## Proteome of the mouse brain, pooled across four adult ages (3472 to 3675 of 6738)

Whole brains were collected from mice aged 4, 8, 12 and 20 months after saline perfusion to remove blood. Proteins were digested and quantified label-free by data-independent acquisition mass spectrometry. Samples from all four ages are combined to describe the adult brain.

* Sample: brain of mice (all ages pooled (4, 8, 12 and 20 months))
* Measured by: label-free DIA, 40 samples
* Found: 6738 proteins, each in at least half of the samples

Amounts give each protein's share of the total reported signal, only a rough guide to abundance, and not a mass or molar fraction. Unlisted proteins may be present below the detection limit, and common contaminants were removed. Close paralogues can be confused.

Rank	Gene name	Protein id	Protein	Abundance (ppm)	Seen in
3472	Abcf1	Q6P542	ATP-binding cassette sub-family F member 1	18	40/40
3473	Fbxo7	Q3U7U3	F-box only protein 7	18	40/40
3474	Ranbp2	Q9ERU9	E3 SUMO-protein ligase RanBP2	18	40/40
3475	Cnnm2	Q3TWN3	Metal transporter CNNM2	18	40/40
3476	Brinp1	Q920P3	BMP/retinoic acid-inducible neural-specific protein 1	18	40/40
3477	Rnf126	Q91YL2	E3 ubiquitin-protein ligase RNF126	18	40/40
3478	Polr2i	P60898	DNA-directed RNA polymerase II subunit RPB9	18	40/40
3479	Nrip2	Q9JHR9	Nuclear receptor-interacting protein 2	18	40/40
3480	Gmppa	Q922H4	Mannose-1-phosphate guanylyltransferase regulatory subunit alpha	18	40/40
3481	Gldc	Q91W43	Glycine dehydrogenase (decarboxylating), mitochondrial	18	40/40
3482	Arl15	Q8BGR6	ADP-ribosylation factor-like protein 15	18	40/40
3483	Washc4	Q3UMB9	WASH complex subunit 4	18	40/40
3484	Npl	Q9DCJ9	N-acetylneuraminate lyase	18	40/40
3485	Nacad	Q5SWP3	NAC-alpha domain-containing protein 1	18	40/40
3486	Pcdhgc5	Q91XW9	Pcdhgc5 protein	17	40/40
3487	Ksr1	Q61097	Kinase suppressor of Ras 1	17	40/40
3488	Syt11	Q9R0N3	Synaptotagmin-11	17	40/40
3489	Ggact	Q923B0	Gamma-glutamylaminecyclotransferase	17	40/40
3490	Ssrp1	Q08943	FACT complex subunit SSRP1	17	40/40
3491	Gatm	Q9D964	Glycine amidinotransferase, mitochondrial	17	40/40
3492	Rps6ka2	Q9WUT3	Ribosomal protein S6 kinase alpha-2	17	40/40
3493	Tns1	E9Q0S6	Tensin-1	17	40/40
3494	Grm4	Q68EF4	Metabotropic glutamate receptor 4	17	40/40
3495	Pex19	Q8VCI5	Peroxisomal biogenesis factor 19	17	40/40
3496	Rasal2	D3YUS5	RAS protein activator-like 2	17	40/40
3497	Itch	Q8C863	E3 ubiquitin-protein ligase Itchy	17	40/40
3498	Coq7	P97478	NADPH-dependent 3-demethoxyubiquinone 3-hydroxylase, mitochondrial	17	40/40
3499	Hspa1a	Q61696	Heat shock 70 kDa protein 1A	17	40/40
3500	Ate1	Q9Z2A5	Arginyl-tRNA--protein transferase 1	17	40/40
3501	Cldnd1	Q9CQX5	Claudin domain-containing protein 1	17	40/40
3502	Tubgcp2	Q921G8	Gamma-tubulin complex component 2	17	40/40
3503	Slc1a1	P51906	Excitatory amino acid transporter 3	17	40/40
3504	Lclat1	Q3UN02	Lysocardiolipin acyltransferase 1	17	40/40
3505	Cdk14	O35495	Cyclin-dependent kinase 14	17	40/40
3506	Crbn	Q8C7D2	Protein cereblon	17	40/40
3507	Sema4a	Q62178	Semaphorin-4A	17	40/40
3508	Prelid3a	Q8VE85	PRELI domain containing protein 3A	17	40/40
3509	Tmem50b	Q9D1X9	Transmembrane protein 50B	17	40/40
3510	Rgs10	Q9CQE5	Regulator of G-protein signaling 10	17	40/40
3511	Jagn1	Q5XKN4	Protein jagunal homolog 1	17	40/40
3512	Plxnb2	B2RXS4	Plexin-B2	17	40/40
3513	Serinc5	Q8BHJ6	Serine incorporator 5	17	40/40
3514	Ndufaf1	Q9CWX2	Complex I intermediate-associated protein 30, mitochondrial	17	40/40
3515	Dars2	Q8BIP0	Aspartate--tRNA ligase, mitochondrial	17	40/40
3516	Eif1	P48024	Eukaryotic translation initiation factor 1	17	40/40
3517	Vps33b	P59016	Vacuolar protein sorting-associated protein 33B	17	40/40
3518	Spon1	Q8VCC9	Spondin-1	17	40/40
3519	Ptrhd1	D3Z4S3	Putative peptidyl-tRNA hydrolase PTRHD1	17	40/40
3520	Eif2b3	B1AUN2	Eukaryotic translation initiation factor 2B, subunit 3	17	40/40
3521	Adgrb3	Q80ZF8	Adhesion G protein-coupled receptor B3	17	40/40
3522	Sco1	Q5SUC9	Protein SCO1 homolog, mitochondrial	17	40/40
3523	Esyt2	Q3TZZ7	Extended synaptotagmin-2	17	40/40
3524	Smc1a	Q9CU62	Structural maintenance of chromosomes protein 1A	17	40/40
3525	Bpnt2	Q80V26	Golgi-resident adenosine 3',5'-bisphosphate 3'-phosphatase	17	40/40
3526	Baalc	Q8VHV1	Brain and acute leukemia cytoplasmic protein	17	40/40
3527	Wdr82	Q8BFQ4	WD repeat-containing protein 82	17	40/40
3528	Sephs2	P97364	Selenide, water dikinase 2	17	40/40
3529	Kcnab1	P63143	Voltage-gated potassium channel subunit beta-1	17	40/40
3530	Pnpt1	Q8K1R3	Polyribonucleotide nucleotidyltransferase 1, mitochondrial	17	40/40
3531	Ctsz	Q9WUU7	Cathepsin Z	17	40/40
3532	Ddx42	Q810A7	ATP-dependent RNA helicase DDX42	17	40/40
3533	Fam234b	Q8BYI8	Protein FAM234B	17	40/40
3534	Mrpl46	Q9EQI8	Large ribosomal subunit protein mL46	17	40/40
3535	Sec23b	Q9D662	Protein transport protein Sec23B	17	40/40
3536	Pcmtd1	P59913	Protein-L-isoaspartate O-methyltransferase domain-containing protein 1	17	40/40
3537	Cutc	Q9D8X1	Copper homeostasis protein cutC homolog	17	40/40
3538	Mon2	Q80TL7	Protein MON2 homolog	17	40/40
3539	Tp53bp1	P70399	TP53-binding protein 1	17	40/40
3540	Rbsn	Q80Y56	Rabenosyn-5	17	40/40
3541	Pfkfb2	P70265	6-phosphofructo-2-kinase/fructose-2,6-bisphosphatase 2	17	40/40
3542	Porcn	Q9JJJ7	Protein-serine O-palmitoleoyltransferase porcupine	17	40/40
3543	Kifap3	P70188	Kinesin-associated protein 3	17	40/40
3544	Bscl2	Q9Z2E9	Seipin	17	40/40
3545	Rims2	Q9EQZ7	Regulating synaptic membrane exocytosis protein 2	17	40/40
3546	Pex14	Q9R0A0	Peroxisomal membrane protein PEX14	17	40/40
3547	Mgrn1	Q9D074	E3 ubiquitin-protein ligase MGRN1	17	40/40
3548	Degs1	O09005	Sphingolipid delta(4)-desaturase DES1	17	40/40
3549	Smarcb1	Q9Z0H3	SWI/SNF-related matrix-associated actin-dependent regulator of chromatin subfamily B member 1	17	40/40
3550	Atl3	Q91YH5	Atlastin-3	17	40/40
3551	Tcp11l1	Q8BTG3	T-complex protein 11-like protein 1	17	40/40
3552	Znf512	Q69Z99	Zinc finger protein 512	17	40/40
3553	Podxl2	Q8CAE9	Podocalyxin-like protein 2	17	40/40
3554	Mogs	Q80UM7	Mannosyl-oligosaccharide glucosidase	17	40/40
3555	Acot8	P58137	Acyl-coenzyme A thioesterase 8	17	40/40
3556	Ttn	A2ASS6	Titin	17	40/40
3557	Col4a1	P02463	Collagen alpha-1(IV) chain	17	40/40
3558	Agrn	A2ASQ1	Agrin	17	40/40
3559	Aars2	Q14CH7	Alanine--tRNA ligase, mitochondrial	17	40/40
3560	Pde4b	Q8VBU5	Phosphodiesterase	17	40/40
3561	Slc13a5	Q67BT3	Na(+)/citrate cotransporter	17	40/40
3562	Spart	Q8R1X6	Spartin	17	40/40
3563	Smarca2	Q6DIC0	SWI/SNF-related matrix-associated actin-dependent regulator of chromatin subfamily A member 2	17	40/40
3564	Rnf11	Q9QYK7	RING finger protein 11	17	40/40
3565	Cd34	Q64314	Hematopoietic progenitor cell antigen CD34	17	40/40
3566	Nrbp1	Q99J45	Nuclear receptor-binding protein	17	40/40
3567	Tmem167a	Q9CR64	Protein kish-A	17	40/40
3568	Dnajc19	Q9CQV7	Mitochondrial import inner membrane translocase subunit TIM14	17	40/40
3569	Psmg1	Q9JK23	Proteasome assembly chaperone 1	17	40/40
3570	Dpm3	Q9D1Q4	Dolichol-phosphate mannosyltransferase subunit 3	17	40/40
3571	Apoa1	Q00623	Apolipoprotein A-I	17	40/40
3572	Mrps30	Q9D0G0	Large ribosomal subunit protein mL65	17	40/40
3573	Lhpp	Q9D7I5	Phospholysine phosphohistidine inorganic pyrophosphate phosphatase	17	40/40
3574	Cbln3	Q9JHG0	Cerebellin-3	17	31/40
3575	Slc22a17	Q9D9E0	Solute carrier family 22 member 17	17	40/40
3576	Nqo2	Q9JI75	Ribosyldihydronicotinamide dehydrogenase [quinone]	17	40/40
3577	Cdk17	Q8K0D0	Cyclin-dependent kinase 17	17	40/40
3578	Wwp1	Q8BZZ3	NEDD4-like E3 ubiquitin-protein ligase WWP1	17	40/40
3579	Homer2	Q9QWW1	Homer protein homolog 2	17	40/40
3580	Prpf31	Q8CCF0	U4/U6 small nuclear ribonucleoprotein Prp31	17	40/40
3581	Fam114a2	Q8VE88	Protein FAM114A2	17	40/40
3582	Ddhd1	Q80YA3	Phospholipase DDHD1	17	40/40
3583	Nup205	A0A0J9YUD5	Nucleoporin 205	17	40/40
3584	Fmr1	P35922	Fragile X messenger ribonucleoprotein 1	17	40/40
3585	Erap1	Q9EQH2	Endoplasmic reticulum aminopeptidase 1	17	40/40
3586	Ube2b	P63147	Ubiquitin-conjugating enzyme E2 B	17	39/40
3587	Sel1l	Q9Z2G6	Protein sel-1 homolog 1	17	40/40
3588	Vps41	Q5KU39	Vacuolar protein sorting-associated protein 41 homolog	17	40/40
3589	Fam171b	Q14CH0	Protein FAM171B	16	40/40
3590	Yif1b	Q9CX30	Protein YIF1B	16	40/40
3591	Cluh	Q5SW19	Clustered mitochondria protein homolog	16	40/40
3592	Rtn4r	Q99PI8	Reticulon-4 receptor	16	40/40
3593	Katnal1	Q8K0T4	Katanin p60 ATPase-containing subunit A-like 1	16	40/40
3594	Mrpl22	Q8BU88	Large ribosomal subunit protein uL22m	16	40/40
3595	Q9CYS6	Q9CYS6	Uncharacterized protein C2orf72 homolog	16	40/40
3596	Prkab2	Q6PAM0	5'-AMP-activated protein kinase subunit beta-2	16	40/40
3597	Itsn2	Q9Z0R6	Intersectin-2	16	40/40
3598	Lamb2	Q61292	Laminin subunit beta-2	16	40/40
3599	Ube3c	Q80U95	Ubiquitin-protein ligase E3C	16	40/40
3600	B3gat3	P58158	Galactosylgalactosylxylosylprotein 3-beta-glucuronosyltransferase 3	16	40/40
3601	Tbcd	Q8BYA0	Tubulin-specific chaperone D	16	40/40
3602	Prmt8	Q6PAK3	Protein arginine N-methyltransferase 8	16	40/40
3603	Tor1aip1	Q921T2	Torsin-1A-interacting protein 1	16	40/40
3604	Lpp	Q8BFW7	Lipoma-preferred partner homolog	16	40/40
3605	Slc38a1	Q8K2P7	Sodium-coupled neutral amino acid symporter 1	16	40/40
3606	Pars2	Q8CFI5	Probable proline--tRNA ligase, mitochondrial	16	40/40
3607	Timm23	Q9WTQ8	Mitochondrial import inner membrane translocase subunit Tim23	16	40/40
3608	Kcna4	Q61423	Potassium voltage-gated channel subfamily A member 4	16	40/40
3609	Ralyl	Q8BTF8	RNA-binding Raly-like protein	16	40/40
3610	Fam168a	Q8BGZ2	Protein FAM168A	16	40/40
3611	Sqstm1	Q64337	Sequestosome-1	16	40/40
3612	Mfsd4a	Q6PDC8	Major facilitator superfamily domain-containing protein 4A	16	40/40
3613	Naa35	Q6PHQ8	N-alpha-acetyltransferase 35, NatC auxiliary subunit	16	40/40
3614	Prrc1	Q3UPH1	Protein PRRC1	16	40/40
3615	Atg2b	Q80XK6	Autophagy-related protein 2 homolog B	16	40/40
3616	Dennd1a	Q8K382	DENN domain-containing protein 1A	16	40/40
3617	Daam1	Q8BPM0	Disheveled-associated activator of morphogenesis 1	16	40/40
3618	Susd2	Q9DBX3	Sushi domain-containing protein 2	16	40/40
3619	Acbd3	Q8BMP6	Golgi resident protein GCP60	16	40/40
3620	Rilpl1	Q9JJC6	RILP-like protein 1	16	40/40
3621	Ccdc91	Q9D8L5	Coiled-coil domain-containing protein 91	16	40/40
3622	Hid1	Q8R1F6	Protein HID1	16	40/40
3623	Mta2	Q9R190	Metastasis-associated protein MTA2	16	40/40
3624	Arhgdib	Q61599	Rho GDP-dissociation inhibitor 2	16	40/40
3625	Cul4a	Q3TCH7	Cullin-4A	16	40/40
3626	Prrc2b	Q7TPM1	Protein PRRC2B	16	40/40
3627	Asap2	Q7SIG6	Arf-GAP with SH3 domain, ANK repeat and PH domain-containing protein 2	16	40/40
3628	Cetn2	Q9R1K9	Centrin-2	16	40/40
3629	Fxr2	Q9WVR4	RNA-binding protein FXR2	16	40/40
3630	Ankrd13d	Q6PD24	Ankyrin repeat domain-containing protein 13D	16	40/40
3631	Dock10	Q8BZN6	Dedicator of cytokinesis protein 10	16	40/40
3632	Fuom	Q8R2K1	Fucose mutarotase	16	40/40
3633	Dolpp1	Q9JMF7	Dolichyldiphosphatase 1	16	40/40
3634	Cpne7	Q0VE82	Copine-7	16	40/40
3635	Nxf1	Q99JX7	Nuclear RNA export factor 1	16	40/40
3636	Pcdh7	A0A0A6YY83	Protocadherin 7	16	40/40
3637	Znf428	Q8C1M2	Zinc finger protein 428	16	40/40
3638	Rin1	Q921Q7	Ras and Rab interactor 1	16	40/40
3639	Rab33a	P97950	Ras-related protein Rab-33A	16	40/40
3640	Akap11	E9Q777	A kinase (PRKA) anchor protein 11	16	40/40
3641	Dzank1	Q8C008	Double zinc ribbon and ankyrin repeat-containing protein 1	16	40/40
3642	Osbpl9	A2A8Z1	Oxysterol-binding protein-related protein 9	16	40/40
3643	Adcy2	Q80TL1	Adenylate cyclase type 2	16	40/40
3644	Fhip1b	Q3U2I3	FHF complex subunit HOOK-interacting protein 1B	16	40/40
3645	Abhd4	Q8VD66	(Lyso)-N-acylphosphatidylethanolamine lipase	16	40/40
3646	Dpp8	Q80YA7	Dipeptidyl peptidase 8	16	40/40
3647	Edc4	Q3UJB9	Enhancer of mRNA-decapping protein 4	16	40/40
3648	Stx17	Q9D0I4	Syntaxin-17	16	40/40
3649	Vps37a	Q8CHS8	Vacuolar protein sorting-associated protein 37A	16	40/40
3650	Tusc3	Q8BTV1	Dolichyl-diphosphooligosaccharide--protein glycosyltransferase subunit TUSC3	16	40/40
3651	Ehbp1	Q69ZW3	EH domain-binding protein 1	16	40/40
3652	Tmed4	Q8R1V4	Transmembrane emp24 domain-containing protein 4	16	40/40
3653	Arhgap23	Q69ZH9	Rho GTPase-activating protein 23	16	40/40
3654	Pla2g7	Q60963	Platelet-activating factor acetylhydrolase	16	40/40
3655	Ccs	Q9WU84	Copper chaperone for superoxide dismutase	16	40/40
3656	Adpgk	Q8VDL4	ADP-dependent glucokinase	16	40/40
3657	Ptbp1	P17225	Polypyrimidine tract-binding protein 1	16	40/40
3658	Msrb2	Q78J03	Methionine-R-sulfoxide reductase B2, mitochondrial	16	40/40
3659	Prkag2	Q91WG5	5'-AMP-activated protein kinase subunit gamma-2	16	40/40
3660	Lztfl1	Q9JHQ5	Leucine zipper transcription factor-like protein 1	16	40/40
3661	Fhl2	O70433	Four and a half LIM domains protein 2	16	40/40
3662	Rhof	Q8BYP3	Rho-related GTP-binding protein RhoF	16	40/40
3663	Dipk1b	Q99ML4	Divergent protein kinase domain 1B	16	40/40
3664	Prickle2	Q80Y24	Prickle-like protein 2	16	40/40
3665	Rprd1a	Q8VDS4	Regulation of nuclear pre-mRNA domain-containing protein 1A	16	40/40
3666	Camk2n1	Q6QWF9	Calcium/calmodulin-dependent protein kinase II inhibitor 1	16	40/40
3667	Lmbrd2	Q8C561	G-protein coupled receptor-associated protein LMBRD2	16	40/40
3668	Pdcd4	Q61823	Programmed cell death protein 4	16	40/40
3669	Atg5	Q99J83	Autophagy protein 5	16	40/40
3670	Rab30	Q923S9	Ras-related protein Rab-30	16	40/40
3671	Kazn	Q69ZS8	Kazrin	16	40/40
3672	Ddi2	A2ADY9	Protein DDI1 homolog 2	16	40/40
3673	Dnajc12	Q9R022	DnaJ homolog subfamily C member 12	16	40/40
3674	Fsd1l	Q8BYN5	FSD1-like protein	16	40/40
3675	Eif2b5	Q8CHW4	Translation initiation factor eIF2B subunit epsilon	16	40/40